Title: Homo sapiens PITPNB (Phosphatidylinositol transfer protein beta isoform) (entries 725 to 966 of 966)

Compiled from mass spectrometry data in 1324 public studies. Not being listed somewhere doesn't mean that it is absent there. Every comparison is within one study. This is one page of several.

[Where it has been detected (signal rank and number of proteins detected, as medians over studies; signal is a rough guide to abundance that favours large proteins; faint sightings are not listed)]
- temporal cortex	no. 2100 of 4800 (2 studies, 1800 to 2400)
- C3A cells	no. 1800 of 3400 (1 study)
- kidney	no. 2000 of 4500 (3 studies, 1700 to 2300)
- BJ fibroblasts	no. 1500 of 2500 (1 study)
- kidney tubulointerstitium	no. 2500 of 6800 (1 study)
- SF188 cells	no. 1600 of 2800 (1 study)
- meninges	no. 1600 of 2800 (2 studies, 1100 to 2200)
- olfactory bulb	no. 1700 of 3000 (2 studies, 1600 to 1800)
- HSC-6 cells	no. 1800 of 3200 (1 study)
- skeletal muscle	no. 2000 of 4200 (3 studies, 2000 to 2300)
- CHME3 cells	no. 1900 of 3800 (1 study)
- kidney organoids	no. 1900 of 3800 (2 studies, 1700 to 2200)
- OV231 cells	no. 2700 of 7200 (1 study)
- Capan-2 cells	no. 1500 of 2400 (3 studies, 1400 to 1600)
- ovary	no. 1900 of 3600 (2 studies, 1300 to 2500)
- cortical plate	no. 1600 of 2600 (1 study)
- ileum	no. 1900 of 3500 (1 study)
- UPMM2 cells	no. 1700 of 3000 (1 study)
- TIG-3 cells	no. 2600 of 6700 (1 study)
- urine	no. 1500 of 2300 (1 study)
- heart	no. 2100 of 4300 (2 studies, 1900 to 2400)
- KURAMOCHI cells	no. 2300 of 5100 (1 study)
- RT-112 cells	no. 1600 of 2600 (2 studies, 1600 to 1700)
- fibroblasts (Homo sapiens with Human betaherpesvirus 5)	no. 2700 of 6900 (1 study)
- alveolar type 2 epithelial cells	no. 1700 of 2600 (1 study)
- NCI-H292 cells	no. 2500 of 6000 (1 study)
- jejunal mucosa	no. 2700 of 6400 (1 study)
- H1944 cells	no. 1700 of 2700 (1 study)
- rectal cancer	no. 2100 of 4000 (1 study)
- right atrial appendage	no. 2100 of 3900 (1 study)
- OMM2.3 cells	no. 1900 of 3300 (1 study)
- LNCaP AI cells	no. 2800 of 6700 (1 study)
- iPSC-derived cardioids	no. 2300 of 4600 (1 study)
- spleen	no. 2000 of 3200 (1 study)
- thyroid gland	no. 2200 of 4100 (2 studies, 1700 to 2700)
- chronic lymphocytic leukemia cells	no. 2100 of 3800 (3 studies, 1000 to 2300)
- kidney tubules	no. 2500 of 5000 (1 study)
- sperm	no. 2500 of 5000 (3 studies, 2300 to 3000)
- SW1710 cells	no. 1800 of 2500 (1 study)
- hepatic stellate cells	no. 2800 of 6400 (1 study)
- aortic smooth muscle cells	no. 2600 of 5300 (1 study)
- amniotic fluid cells	no. 1900 of 2700 (1 study)
- OVSAHO cells	no. 2600 of 5000 (1 study)
- kidney cortex	no. 2500 of 4600 (2 studies, 2200 to 2800)
- RH36 cells	no. 2400 of 4300 (1 study)
- heart left ventricle	no. 3000 of 6800 (2 studies, 2500 to 3500)
- proximal tubular epithelial cells	no. 3000 of 6400 (1 study)
- substantia nigra	no. 2600 of 5000 (2 studies, 2500 to 2800)
- jejunal enterocytes	no. 2900 of 6200 (1 study)
- placental villi (Homo sapiens with Zika virus)	no. 2100 of 3200 (1 study)
- honeycomb cyst airway	no. 2300 of 3500 (1 study)
- N/TERT-1 keratinocytes	no. 3200 of 6900 (1 study)
- astrocytes	no. 2500 of 4000 (3 studies, 1000 to 3500)
- tumor-associated macrophages	no. 2700 of 4700 (2 studies, 1400 to 4000)
- D283 Med cells	no. 4000 of 9600 (1 study)
- PEO1 cells	no. 3300 of 6300 (1 study)
- endometrium	no. 2600 of 4000 (1 study)
- HFF cells infected with parasites (Toxoplasma gondii with Homo sapiens)	no. 2700 of 4000 (1 study)
- lung microvascular endothelial cells	no. 2900 of 4600 (1 study)
- bile duct	no. 2900 of 4600 (1 study)
- 2-cell embryo	no. 3300 of 6100 (1 study)
- dentate gyrus	no. 3200 of 4900 (1 study)
- perirhinal cortex	no. 3300 of 4900 (1 study)
- astrocytes (Homo sapiens with Severe acute respiratory syndrome coronavirus 2)	no. 3700 of 5600 (1 study)
- astrocytes (Homo sapiens with Human immunodeficiency virus 1 with Severe acute respiratory syndrome coronavirus 2)	no. 3900 of 5600 (1 study)

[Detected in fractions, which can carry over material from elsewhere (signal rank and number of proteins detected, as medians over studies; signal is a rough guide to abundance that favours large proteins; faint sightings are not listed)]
- SHEP21N cells, membranes	no. 96 of 3200 (1 study)
- P493-6 cells, membranes	no. 120 of 2700 (1 study)
- MDS-L cells, nucleus	no. 240 of 2400 (1 study)
- HEK293 cells, cytosol	no. 380 of 3500 (1 study)
- HEK293F cells, cytosol	no. 380 of 2900 (1 study)
- HCT116 cells, mitochondria	no. 390 of 2700 (1 study)
- fibroblasts, cytosol (Homo sapiens with Murine respirovirus)	no. 580 of 5900 (1 study)
- fibroblasts, cytosol	no. 600 of 6100 (1 study)
- MIA PaCa-2 cells, soluble fraction	no. 340 of 2000 (1 study)
- Huh7 cells, cytoplasm	no. 600 of 5700 (1 study)
- Huh7 cells, culture medium	no. 300 of 1400 (1 study)
- MDA-MB-231 cells, cytosol	no. 520 of 4200 (1 study)
- H1975 cells, culture medium	no. 300 of 1200 (1 study)
- HEK293 cells, culture medium	no. 450 of 2500 (1 study)
- KM12L4a cells, culture medium	no. 480 of 2700 (1 study)
- blood, depleted of abundant proteins	no. 310 of 1100 (1 study)
- LN-308 cells, culture medium	no. 310 of 1100 (1 study)
- LAPC-4 cells, extracellular vesicles	no. 750 of 5600 (1 study)
- DOK cells, migrasomes	no. 480 of 2300 (1 study)
- HEK293F cells, cytoplasm	no. 780 of 5700 (1 study)
- HBEC34-KT cells, culture medium	no. 730 of 5000 (1 study)
- LoVo cells, culture medium	no. 490 of 2100 (1 study)
- glioblastoma cells, culture medium	no. 520 of 2300 (1 study)
- 3D bone model, culture medium	no. 520 of 2300 (1 study)
- Expi293F cells, extracellular vesicles	no. 590 of 2900 (1 study)
- trophectoderm stem cells, extracellular vesicles	no. 530 of 2300 (1 study)
- HPDE cells, culture medium	no. 500 of 2000 (1 study)
- iPSC-derived astrocytes, extracellular vesicles	no. 700 of 3600 (1 study)
- IMR-90 cells, soluble fraction	no. 980 of 7100 (1 study)
- HEK293T cells, extracellular vesicles	no. 670 of 3400 (2 studies, 640 to 700)
- Ewing sarcoma xenograft tumors, plasma membrane (Homo sapiens with Mus musculus)	no. 510 of 1800 (1 study)
- HCT116 cells, culture medium	no. 590 of 2500 (1 study)
- HEK293 cells, soluble fraction	no. 820 of 4300 (1 study)
- HUVEC, culture medium	no. 690 of 3100 (1 study)
- BEAS-2B cells, cytoplasm	no. 770 of 3800 (1 study)
- PC-3 cells, extracellular vesicles	no. 760 of 3600 (1 study)
- HEK293T cells, FUS droplets	no. 630 of 2400 (1 study)
- PANC-1 cells, culture medium	no. 680 of 2800 (1 study)
- HEK293T cells, microsomes	no. 1000 of 6400 (1 study)
- MDA-MB-468 cells, culture medium	no. 640 of 2400 (1 study)
- dental pulp stem cells, culture medium	no. 620 of 2300 (1 study)
- Kelly cells, plasma membrane	no. 760 of 3400 (1 study)
- Jurkat cells, extracellular vesicles	no. 880 of 4600 (1 study)
- MDA-MB-231 cells, extracellular vesicles	no. 600 of 2100 (1 study)
- HNSCC cell lines, culture medium	no. 750 of 3000 (1 study)
- HCT116 cells, cytoplasm	no. 710 of 2700 (1 study)
- engineered vascular tissue, soluble extract	no. 1200 of 8100 (1 study)
- pancreatic cancer cell lines, culture medium	no. 920 of 4100 (1 study)
- cerebral cortex, synaptoneurosomes	no. 1100 of 5400 (1 study)
- iPSC-derived astrocytes, extracellular vesicles (Homo sapiens with JC polyomavirus)	no. 920 of 3600 (1 study)
- MDA-MB-231 cells, culture medium	no. 840 of 3000 (1 study)
- MOLM-14 cells, extracellular vesicles	no. 830 of 2800 (1 study)
- nasal epithelial cells, mucus	no. 990 of 4000 (1 study)
- bronchial epithelial cells, mucus	no. 1000 of 4000 (1 study)
- SK-N-BE(2)-C cells, plasma membrane	no. 1200 of 4900 (1 study)
- iPSC-derived astrocytes, culture medium	no. 930 of 3100 (1 study)
- BLaER1 cells, chromatin	no. 1100 of 4800 (1 study)
- lung cancer cell lines, culture medium	no. 1100 of 4100 (1 study)
- SH-SY5Y cells, plasma membrane	no. 1100 of 4600 (1 study)
- cancer-associated fibroblasts, culture medium	no. 1100 of 4100 (1 study)
- LS1034 cells, culture medium	no. 1300 of 5700 (1 study)
- neuroblastoma xenograft, plasma membrane	no. 1200 of 4300 (1 study)
- naive pluripotent stem cells, chromatin	no. 1300 of 5600 (1 study)
- kidney organoids, cellular fraction	no. 1200 of 4100 (1 study)
- engineered vascular tissue, ECM-enriched extract (guanidine)	no. 1700 of 7800 (1 study)
- colorectal cancer cell lines, culture medium	no. 1200 of 4100 (1 study)
- SW480 cells, culture medium	no. 1400 of 5100 (1 study)
- spinal cord, synaptoneurosomes	no. 1500 of 5500 (1 study)
- fibroblasts, organelles (Homo sapiens with Murine respirovirus)	no. 1700 of 6700 (1 study)
- NGP cells, plasma membrane	no. 1500 of 5500 (1 study)
- fibroblasts, organelles	no. 1700 of 6700 (1 study)
- A549 cells, late endosomes (Homo sapiens with Influenza A virus)	no. 1900 of 7200 (1 study)

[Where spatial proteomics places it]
- cytosol (UniProt gives Golgi and endoplasmic reticulum)	U2OS cells, Flp-In 293 cells, HFFF2 cells, HEK293 cells, SGBS preadipocytes, CFBE41o- cells, A549 cells
- cytoplasm (UniProt gives Golgi and endoplasmic reticulum)	MRC-5 cells, fibroblasts, liver

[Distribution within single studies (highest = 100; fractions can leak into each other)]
- HCC1954 cells 100, HCC1569 cells 92, HCC70 cells 79, BT-549 cells 69, down to MCF7 cells 53
- RKO cells 100, induced pluripotent stem cells 40, HT-29 cells 30
- SD-1 cells 100, RS4;11 cells 98, SKM-1 cells 97, ME-1 cells 94, down to MM6 cells 46
- COR-L24 cells 100, TT cells 49, SU.86.86 cells 48, KYSE-270 cells 43
- U2OS cells 100, HEK293T cells 61, RPE1 cells 48, HCT116 cells 45
- NCI-H1975 cells 100, LPS141 cells 85, Jurkat cells 75, SK-MEL-147 cells 72, down to SK-MEL-2 cells 35
- U2OS cells 100, Jurkat cells 68, HEK293 cells 50, RKO cells 36, down to LNCaP cells 15
- NCI-H1975 cells culture medium 100, NCI-H23 cells culture medium 49, NCI-H1437 cells culture medium 38
- CaOV3 cells 100, NIH:OVCAR-3 cells 72, SK-OV-3 cells 62, IGROV1 cells 55, down to OVSAHO cells 32
- fractions of neural stem cells: cytosol 100, whole 93, nucleus 30
- fractions of HEK293T cells: whole 100, microsomes 64, REEP5-positive ER membrane vesicles 47
- fractions of MDA-MB-231 cells: large extracellular vesicles 100, motile vesicles 93, blebbisomes 92, small extracellular vesicles 35

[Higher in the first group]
- CR-1-31-B (10 nM, 36 h) vs DMSO — BRAF-inhibitor-resistant human A375R melanoma cells selected with PLX4032 — 1.5× (n=4)
- nsp15 H235A EndoU mutant vs wild-type SARS-CoV-2 (72 h) — human stem cell-derived lung alveolar type II epithelial cells — 1.5× (n=3)
- ulcerative colitis affected area vs control — ascending colon biopsies from pediatric patients — 1.7× (n=30)
- 3D culture vs 2D culture — human C3A hepatocellular carcinoma cells — 1.5× (n=3)
- SARS-CoV-2 infection (24 h) vs mock — human Calu-3 cells — 1.9× (n=3)
- embryoid body differentiation vs undifferentiated stem cells — embryoid bodies differentiated from human HS980 embryonic stem cells vs human HS980 embryonic stem cells — 1.4× (n=3)
- 5 µM FRB44 vs untreated — patient-derived GNS166 glioma stem cells cultured as adherent neural stem cell cultures — 1.5× (n=4)
- TSPAN2 overexpression vs CD63 overexpression — extracellular vesicles from human HEK-293T cells — 1.6× (n=3)
- MG132 vs DMSO in cysteine-free medium — human HEK293T cells — 1.9× (n=4)
- HNF4A DNA-binding domain deletion vs wild type, at day 16 — immature hepatocytes (day 16 of differentiation) derived from human embryonic stem cells — 1.7× (n=4)
- HSV-1 (MOI 0.1, 5 days) vs mock infection — human iPSC-derived (KOLF2.1J) neurons differentiated for 21 days — 1.7× (n=3)
- day 34 vs day 22 of differentiation — kidney organoids differentiated from human induced pluripotent stem cells — 1.7× (n=3)
- long-term estrogen-deprived (LTED) vs parental, both serum-starved and unstimulated — human MCF7 breast cancer cells — 2× (n=3)
- long-term estrogen-deprived (LTED) cells in their own estrogen-free medium vs parental cells in normal medium — human MCF7 breast cancer cells — 1.7× (n=3)
- long-term estrogen deprivation vs parental regular medium — human MCF7 breast cancer cells — 1.8× (n=3)
- 100 nM crenolanib vs DMSO control — extracellular vesicles secreted by human MOLM-14 acute myeloid leukemia cells — 1.4× (n=3)
- interferon gamma (M1 polarisation) vs M-CSF-only control — surface proteins of human monocyte-derived macrophages differentiated in culture from CD14+ blood monocytes — 1.7× (n=2)
- HPV8-E7 wild type vs empty vector — culture supernatant of human N/TERT keratinocytes grown on fibronectin — 1.6× (n=6)
- radioresistant OE33R vs parental radiosensitive OE33P — human OE33 oesophageal adenocarcinoma cells — 1.6× (n=4)
- vvDD-IL15 vaccinia virus infection vs mock — human PANC-1 pancreatic carcinoma cells — 1.7× (n=4)
- vvDD-IL2 vaccinia virus infection vs mock — human PANC-1 pancreatic carcinoma cells — 1.5× (n=4)
- day 59 duct-like organoids vs day 13 pancreatic progenitors — pancreatic cells differentiated in vitro from human embryonic stem cell line HUES8 — 1.5× (n=3)
- TNF plus cycloheximide (4 h) vs before treatment — culture supernatant of human THP-1 cells — 2.5× (n=4)
- TNF plus cycloheximide (24 h) vs before treatment — culture supernatant of human THP-1 cells — 2.4× (n=4)

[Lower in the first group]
- cortical organoids (BrainPhys medium) vs undifferentiated iPSCs — 10-week cortical organoids differentiated from human induced pluripotent stem cells vs human induced pluripotent stem cells (UCLiOO017-A-1 line) — 1.5× (n=3)
- 30 days of differentiation vs undifferentiated stem cells — human neocortex-derived neuroepithelial stem cell cultures — 2.1× (n=3)
- 60 days of differentiation vs undifferentiated stem cells — human neocortex-derived neuroepithelial stem cell cultures — 2.6× (n=3)
- 90 days of differentiation vs undifferentiated stem cells — human neocortex-derived neuroepithelial stem cell cultures — 2.4× (n=3)
- 120 days of differentiation vs undifferentiated stem cells — human neocortex-derived neuroepithelial stem cell cultures — 2.5× (n=2)
- iPSC 201B7 vs parental dermal fibroblasts — human induced pluripotent stem cells 201B7 vs human dermal fibroblasts HDF1388 in culture — 1.6× (n=3)
- aneurysm tissue without thrombus vs control aorta — infrarenal abdominal aorta tissue from human adults — 1.7× (n=5)
- day 60 vs day 5 of maturation, cTnC D65A mutant — human iPSC-derived cardiomyocytes — 1.6× (n=3)
- day 14 of neuronal differentiation vs undifferentiated iPSCs — human KOLF2.1J iPSCs differentiated into neurons in culture — 1.7× (n=5)
- day 21 of neuronal differentiation vs undifferentiated iPSCs — human KOLF2.1J iPSCs differentiated into neurons in culture — 2.1× (n=5)
- day 28 of neuronal differentiation vs undifferentiated iPSCs — human KOLF2.1J iPSCs differentiated into neurons in culture — 2.5× (n=5)
- day 5 vs day 3 of doxycycline-induced NGN3 differentiation — human NGN3-inducible iPSC-derived neurons (NGN3m line) differentiated in culture — 1.7× (n=3)
- day 7 of differentiation vs day 0 iPSCs — human Ff-I01 iPSCs differentiated into hepatocyte-like cells in 2D culture — 2.7× (n=3)
- day 9 of differentiation vs day 0 iPSCs — human Ff-I01 iPSCs differentiated into hepatocyte-like cells in 2D culture — 2.6× (n=3)
- day 11 of differentiation vs day 0 iPSCs — human Ff-I01 iPSCs differentiated into hepatocyte-like cells in 2D culture — 2.4× (n=3)
- day 13 of differentiation vs day 0 iPSCs — human Ff-I01 iPSCs differentiated into hepatocyte-like cells in 2D culture — 2.5× (n=3); this study has 2 more such comparisons
- 5 uM brequinar (24 h) vs DMSO — human PaTu-8902 pancreatic cancer cells — 1.4× (n=3)
- 500 nM brequinar (7 days) vs DMSO — human PaTu-8902 pancreatic cancer cells — 1.3× (n=3)
- day 3 vs day 0 of neuronal induction, 2D culture — human ReNcell neural stem cells differentiated into neurons — 1.3× (n=2)
- day 8 vs day 0 of neuronal induction, 2D culture — human ReNcell neural stem cells differentiated into neurons — 1.4× (n=2)
- day 18 vs day 0 of neuronal induction, 2D culture — human ReNcell neural stem cells differentiated into neurons — 1.3× (n=2)
- day 3 vs day 0 of neuronal induction, 3D culture — human ReNcell neural stem cells differentiated into neurons — 1.3× (n=2); this study has 2 more such comparisons
- differentiated vs undifferentiated, wild type — human SH-SY5Y neuroblastoma cells — 1.9× (n=3)
- retinoic acid in 10% FBS for 6 days vs undifferentiated — human SH-SY5Y neuroblastoma cells — 1.6× (n=3)
- GPX1 shRNA knockdown vs non-targeting control shRNA — human T-5H-FC#1 myxoid liposarcoma model cells transduced with lentiviral shRNA, grown as adherent monolayer cultures — 2.3× (n=3)
- H2O2 (20 min) vs untreated — chromatin fraction of human U2OS cells — 3.2× (n=4)
- TA shRNA knockdown vs no knockdown, both with doxycycline for 9 days — human WaGa Merkel cell carcinoma cells — 1.6× (n=3)

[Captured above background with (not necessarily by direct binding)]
- CLN3-HA pull-down under starvation vs control pull-down — anti-HA immunoprecipitates from human ARPE19 cells with doxycycline-inducible CLN3-HA — quantified only in CLN3 starved (n=3)
- FLAG-TOM20 pull-down vs control pull-down — anti-FLAG pull-downs of mitochondria from human HEK293 Flp-In T-REx cells — 2.1× (n=4)
- TOMM22-FLAG pull-down vs empty vector pull-down, both after tBu-PhoX crosslinking — anti-FLAG pull-downs from mitochondria of human HEK293T cells — 5× (n=5)
- TLR7 probe vs IgG control — streptavidin pull-downs of cell-surface proximity-labelled human MEL562 melanoma cells — 20× (n=3)
- probe 2 vs Navtemadlin alone without probe — streptavidin-enriched proteins from human SJSA-1 cells photo-crosslinked with clickable probes — 5.1× (n=4)
- OP-1 probe (10 µM) vs null probe (20 µM) — biotin-azide Neutravidin pull-downs of photo-crosslinked probe-labelled proteins from human SJSA-1 cells — 2.1× (n=4)
- probe PP-2 vs parent compound without probe — biotin-neutravidin enrichments of photo-crosslinked, clicked proteins from human SJSA-1 osteosarcoma cells — quantified only in probe (n=4)

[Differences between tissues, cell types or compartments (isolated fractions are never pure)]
- late vs early endosomes, infected without amphotericin B — Homo sapiens A549 cells — 1.8× higher (n=3)
- density fraction 7 (mitochondria-enriched EVs) vs fraction 4 (endo-lysosomal-enriched EVs) — extracellular vesicles isolated by density gradient from postmortem brain tissue of individuals with Alzheimer's disease — 1.8× higher (n=8)
- isolated cerebral vessels vs bulk cortical tissue — cortical brain tissue of healthy adult humans — 2.5× lower (n=4)
- nucleus vs cytoplasm in mock-infected cells — Homo sapiens cultured cells — 12× lower (n=4)
- supermeres vs extracellular vesicle pellet, 2D culture — conditioned medium of human DiFi colorectal cancer cells — quantified only in Supermere 2D (n=3)
- fibroblasts vs embryonic stem cells — Homo sapiens — 2.2× lower (n=3)
- fibroblasts vs iPSCs — Homo sapiens — 1.6× higher (n=3)
- nuclear fraction vs cytoplasmic fraction — Homo sapiens HEK293F cells — 2.7× lower (n=4)
- microsomes vs cell lysate — human HEK293T cells expressing cleavable epitope-tagged REEP5 — 1.6× lower (n=3)
- HepG2 cells vs PH5CH hepatocytes — Homo sapiens — 1.5× lower (n=3)
- HT-29 cells vs iPSCs — Homo sapiens — 1.3× lower (n=3)
- hiPS cells vs HEK293 cells, both carrying inducible KRAB-dCas9 — Homo sapiens — 1.6× lower (n=3)
- neurites vs somata, wild-type ZNF804A — Homo sapiens iPSC-derived cortical neurons — 1.6× higher (n=5)
- 30,000 g pellet vs 10,000 g pellet — extracellular vesicles from conditioned medium of human Jurkat cells — 1.7× higher (n=3)
- KURAMOCHI vs NIHOVCAR3 cells — Homo sapiens — 1.6× lower (n=6)
- KURAMOCHI vs CAOV3 cells — Homo sapiens — 2.2× lower (n=6)
- blood vessels vs alveoli — laser-microdissected formalin-fixed paraffin-embedded lung sections from people with idiopathic pulmonary fibrosis — 8.4× higher (n=3)
- MCF-7 vs HEK293 cells — Homo sapiens — 2× lower (n=3)
- MoVes vs small EVs — extracellular vesicles from human MDA-MB-231 breast cancer cells — 2.7× higher (n=3)
- nucleus vs whole cell input — human neural stem cells — 2.6× lower (n=4)
- nucleus vs cytosol — human neural stem cells — 3× lower (n=4)
- RKO cells vs iPSCs — Homo sapiens — 2.5× higher (n=3)
- small extracellular vesicles vs cell lysate — human SW480 colorectal cancer cells — 2.6× higher (n=3)
- large extracellular vesicles vs cell lysate — human SW480 colorectal cancer cells — 2.6× higher (n=3)
- small extracellular vesicles vs cell lysate — human SW620 colorectal cancer cells — 1.9× higher (n=3)
- large extracellular vesicles vs cell lysate — human SW620 colorectal cancer cells — 2.3× higher (n=3)
- extracellular vesicles vs whole cell lysate — Homo sapiens trophectoderm stem cells — 1.8× higher (n=6)

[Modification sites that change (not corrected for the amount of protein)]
- K44 acetylation (P48739): HDAC3 knockout with catalytically inactive HDAC3 vs wild type — human HAP1 cells — 1.4× lower (n=3)
- K50 acetylation (P48739): HDAC3 knockout with catalytically inactive HDAC3 vs wild type — human HAP1 cells — 1.8× lower (n=3)
- K60 acetylation (P48739): HDAC3 knockout with catalytically inactive HDAC3 vs wild type — human HAP1 cells — 1.5× lower (n=3)
- K65 acetylation (P48739): HDAC3 knockout with catalytically inactive HDAC3 vs wild type — human HAP1 cells — 2.1× lower (n=3)
- S262 phosphorylation (P48739): lapatinib (24 h) vs DMSO — human OE19 oesophageal adenocarcinoma cells — 2.7× lower (n=3)
- S262 phosphorylation (P48739): vvDD-IL2 vaccinia virus infection vs mock — human PANC-1 pancreatic carcinoma cells — 1.9× higher (n=4)